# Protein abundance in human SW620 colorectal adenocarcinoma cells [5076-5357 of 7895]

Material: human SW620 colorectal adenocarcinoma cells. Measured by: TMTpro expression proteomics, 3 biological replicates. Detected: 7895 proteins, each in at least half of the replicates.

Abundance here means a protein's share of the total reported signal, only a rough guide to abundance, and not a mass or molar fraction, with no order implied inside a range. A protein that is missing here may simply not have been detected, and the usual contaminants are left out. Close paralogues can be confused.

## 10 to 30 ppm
- ADGRE2 [Q9UHX3]
- ANKRD12 [Q6UB98]
- APTX [Q7Z2E3]
- BORCS6 [Q96GS4]
- C5orf24 [Q7Z6I8]
- CBR4 [Q8N4T8]
- CCNL2 [Q96S94]
- CDH13 [P55290]
- CENPC [Q03188]
- COQ3 [Q9NZJ6]
- CRTC1 [Q6UUV9]
- CRYBG2 [Q8N1P7]
- DIAPH3 [Q9NSV4]
- EARS2 [Q5JPH6]
- ERN1 [O75460]
- FAM111A [Q96PZ2]
- FAM20B [O75063]
- FTL [P02792]
- GEMIN8 [Q9NWZ8]
- GPRASP2 [Q96D09]
- HDDC3 [Q8N4P3]
- HELZ2 [Q9BYK8]
- IMP4 [Q96G21]
- INPP5A [Q14642]
- LLGL1 [Q15334]
- MIS18A [Q9NYP9]
- MRGBP [Q9NV56]
- MYC [P01106]
- NAIF1 [Q69YI7]
- NF2 [P35240]
- PCBP3 [P57721]
- PTPRE [P23469]
- RAB30 [Q15771]
- RANGRF [Q9HD47]
- RYBP [Q8N488]
- SH3D19 [Q5HYK7]
- SH3PXD2B [A1X283]
- SHCBP1 [Q8NEM2]
- SHKBP1 [Q8TBC3]
- SIRT2 [Q8IXJ6]
- SLC5A6 [Q9Y289]
- SMAD1 [Q15797]
- SNX17 [Q15036]
- SNX30 [Q5VWJ9]
- SPDL1 [Q96EA4]
- SPG21 [Q9NZD8]
- SSBP3 [Q9BWW4]
- STX10 [O60499]
- SUPT4H1 [P63272]
- TAB2 [Q9NYJ8]
- TEX264 [Q9Y6I9]
- TK2 [O00142]
- TMEM41A [Q96HV5]
- TNFRSF10A [O00220]
- TPRN [Q4KMQ1]
- TRMT61B [Q9BVS5]
- UBN2 [Q6ZU65]
- WARS2 [Q9UGM6]
- WDR47 [O94967]
- YBX2 [Q9Y2T7]
- ZGPAT [Q8N5A5]

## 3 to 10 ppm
- AASS [Q9UDR5]
- AHCYL2 [Q96HN2]
- ALAD [P13716]
- ALDH1L2 [Q3SY69]
- ALKBH3 [Q96Q83]
- AP1AR [Q63HQ0]
- APH1A [Q96BI3]
- ARHGAP45 [Q92619]
- ARHGEF10 [O15013]
- ASAP1 [Q9ULH1]
- ASCC2 [Q9H1I8]
- ASXL2 [Q76L83]
- ATG12 [O94817]
- ATRN [O75882]
- BAP1 [Q92560]
- BIRC5 [O15392]
- BLOC1S6 [Q9UL45]
- BOLA3 [Q53S33]
- BORCS5 [Q969J3]
- BRAP [Q7Z569]
- BTN2A1 [Q7KYR7]
- BUB1 [O43683]
- C19orf47 [Q8N9M1]
- C1GALT1C1 [Q96EU7]
- C2orf69 [Q8N8R5]
- CADM1 [Q9BY67]
- CARD9 [Q9H257]
- CARNMT1 [Q8N4J0]
- CC2D1B [Q5T0F9]
- CCDC167 [Q9P0B6]
- CCDC191 [Q8NCU4]
- CCDC88C [Q9P219]
- CD99 [P14209]
- CEBPG [P53567]
- CEMIP [Q8WUJ3]
- CENPE [Q02224]
- CES1 [P23141]
- CHD9 [Q3L8U1]
- CHUK [O15111]
- CHURC1 [Q8WUH1]
- CKS2 [P33552]
- CLK3 [P49761]
- CLSPN [Q9HAW4]
- CNOT6L [Q96LI5]
- COA1 [Q9GZY4]
- COX19 [Q49B96]
- CPNE2 [Q96FN4]
- CRACD [Q6ZU35]
- CYFIP2 [Q96F07]
- DCTN5 [Q9BTE1]
- DDX19B [Q9UMR2]
- DERPC [P0CG12]
- DNM3 [Q9UQ16]
- DOP1B [Q9Y3R5]
- DPAGT1 [Q9H3H5]
- DTNBP1 [Q96EV8]
- EDEM3 [Q9BZQ6]
- ENGASE [Q8NFI3]
- ESPL1 [Q14674]
- FABP3 [P05413]
- FANCB [Q8NB91]
- FGD4 [Q96M96]
- FKBP14 [Q9NWM8]
- FKBPL [Q9UIM3]
- FOXK2 [Q01167]
- GDPD1 [Q8N9F7]
- GINS2 [Q9Y248]
- GINS4 [Q9BRT9]
- GNA11 [P29992]
- GNG12 [Q9UBI6]
- GPAA1 [O43292]
- GPC1 [P35052]
- GSK3A [P49840]
- GTF2H4 [Q92759]
- GTF3C6 [Q969F1]
- HELB [Q8NG08]
- HMGXB4 [Q9UGU5]
- HSP90AB4P [Q58FF6]
- IFI35 [P80217]
- IFRD2 [Q12894]
- IFT22 [Q9H7X7]
- ISCA1 [Q9BUE6]
- KCTD15 [Q96SI1]
- KIF1A [Q12756]
- KIFAP3 [Q92845]
- KMT2B [Q9UMN6]
- LAMB3 [Q13751]
- LPXN [O60711]
- LRATD2 [Q96KN1]
- LYRM7 [Q5U5X0]
- MAN1B1 [Q9UKM7]
- MAN2B2 [Q9Y2E5]
- MAPK8 [P45983]
- MED10 [Q9BTT4]
- MED18 [Q9BUE0]
- MIS12 [Q9H081]
- MRPL42 [Q9Y6G3]
- MRPS12 [O15235]
- MRPS14 [O60783]
- MRS2 [Q9HD23]
- MTA3 [Q9BTC8]
- MTERF3 [Q96E29]
- MTF2 [Q9Y483]
- MTMR14 [Q8NCE2]
- MTRES1 [Q9P0P8]
- MXRA7 [P84157]
- MYO19 [Q96H55]
- NAGPA [Q9UK23]
- NCOA7 [Q8NI08]
- NCR3LG1 [Q68D85]
- NFRKB [Q6P4R8]
- NLRX1 [Q86UT6]
- NMT2 [O60551]
- NOL12 [Q9UGY1]
- NRM [Q8IXM6]
- NRP2 [O60462]
- NUDT18 [Q6ZVK8]
- NUFIP1 [Q9UHK0]
- OFD1 [O75665]
- OGFOD3 [Q6PK18]
- OPLAH [O14841]
- OSGEPL1 [Q9H4B0]
- P2RX4 [Q99571]
- PANK2 [Q9BZ23]
- PCMTD2 [Q9NV79]
- PDCL [Q13371]
- PEG10 [Q86TG7]
- PHF2 [O75151]
- PHKA1 [P46020]
- PHRF1 [Q9P1Y6]
- PHYKPL [Q8IUZ5]
- PI4KB [Q9UBF8]
- PLEKHF2 [Q9H8W4]
- PNPLA4 [P41247]
- POFUT2 [Q9Y2G5]
- POLG2 [Q9UHN1]
- POP5 [Q969H6]
- PPP1R12C [Q9BZL4]
- PPP2R5C [Q13362]
- PRKCZ [Q05513]
- PRPF18 [Q99633]
- PRR12 [Q9ULL5]
- PTPRK [Q15262]
- PYCR3 [Q53H96]
- QRSL1 [Q9H0R6]
- RAB11FIP2 [Q7L804]
- RAB4B [P61018]
- RABEP2 [Q9H5N1]
- RABGGTB [P53611]
- RAC2 [P15153]
- RAD51AP1 [Q96B01]
- RAD54L2 [Q9Y4B4]
- RALGAPA1 [Q6GYQ0]
- RCCD1 [A6NED2]
- REEP3 [Q6NUK4]
- RERE [Q9P2R6]
- RFX1 [P22670]
- RFX3 [P48380]
- RNF14 [Q9UBS8]
- RPGR [Q92834]
- RRM2B [Q7LG56]
- RUNX3 [Q13761]
- SEC61G [P60059]
- SELENOS [Q9BQE4]
- SEPSECS [Q9HD40]
- SFXN2 [Q96NB2]
- SH3TC1 [Q8TE82]
- SHQ1 [Q6PI26]
- SLC12A6 [Q9UHW9]
- SLC20A1 [Q8WUM9]
- SLC25A32 [Q9H2D1]
- SLCO4A1 [Q96BD0]
- SMG8 [Q8ND04]
- SNX18 [Q96RF0]
- SOWAHC [Q53LP3]
- SOX13 [Q9UN79]
- SPRY4 [Q9C004]
- SRGAP1 [Q7Z6B7]
- SYP [P08247]
- TAMM41 [Q96BW9]
- TAPT1 [Q6NXT6]
- TBL1X [O60907]
- TCEA2 [Q15560]
- TDRD3 [Q9H7E2]
- TGDS [O95455]
- TIMP2 [P16035]
- TIPIN [Q9BVW5]
- TLK1 [Q9UKI8]
- TM7SF2 [O76062]
- TMEM115 [Q12893]
- TMUB1 [Q9BVT8]
- TMX4 [Q9H1E5]
- TNRC6A [Q8NDV7]
- TOP3A [Q13472]
- TRAPPC11 [Q7Z392]
- TRAPPC6B [Q86SZ2]
- TRAPPC9 [Q96Q05]
- TRIM11 [Q96F44]
- TRIM2 [Q9C040]
- TRIM36 [Q9NQ86]
- TSC22D1 [Q15714]
- TTC9 [Q92623]
- TTI1 [O43156]
- TTPAL [Q9BTX7]
- TUBB2A [Q13885]
- UNC13D [Q70J99]
- UNC93B1 [Q9H1C4]
- UXS1 [Q8NBZ7]
- VPS37B [Q9H9H4]
- VPS41 [P49754]
- VPS72 [Q15906]
- WDFY2 [Q96P53]
- WDR19 [Q8NEZ3]
- WDR35 [Q9P2L0]
- WDR45 [Q9Y484]
- YEATS2 [Q9ULM3]
- ZFAND5 [O76080]
- ZNF20 [P17024]
- ZNF292 [O60281]
- ZNF703 [Q9H7S9]
- ZNHIT2 [Q9UHR6]